## CHLRE_07g315400v5 – Uncharacterized protein in Chlamydomonas reinhardtii

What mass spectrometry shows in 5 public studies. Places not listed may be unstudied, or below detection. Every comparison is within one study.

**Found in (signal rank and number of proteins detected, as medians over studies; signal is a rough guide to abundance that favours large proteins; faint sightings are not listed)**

- cultured cells; #2900 of 5300 (3 studies, 2500 to 3000)

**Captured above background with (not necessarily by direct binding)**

- HA-tagged uL5 pull-down (chloramphenicol) vs untagged control pull-down — anti-HA pull-downs from Chlamydomonas reinhardtii cells — 12-fold (n=3)
- HA-tagged uS3 pull-down (chloramphenicol) vs wild-type untagged control pull-down — anti-HA pull-downs from Chlamydomonas reinhardtii cells — quantified only in uS3 chloramphenicol (n=3)
- uL5c-HA pull-down vs untagged control, both after 15 min at 40 °C — anti-HA pull-downs of plastid ribosomes (uL5c-HA) from Chlamydomonas reinhardtii CC-1690 cells vs anti-HA pull-downs from Chlamydomonas reinhardtii CC-1690 cells without HA-tagged protein — quantified only in L5-HA 15 min heat (n=3)
- uL5c-HA pull-down vs untagged control, both after 180 min at 40 °C — anti-HA pull-downs of plastid ribosomes (uL5c-HA) from Chlamydomonas reinhardtii CC-1690 cells vs anti-HA pull-downs from Chlamydomonas reinhardtii CC-1690 cells without HA-tagged protein — quantified only in L5-HA 180 min heat (n=3)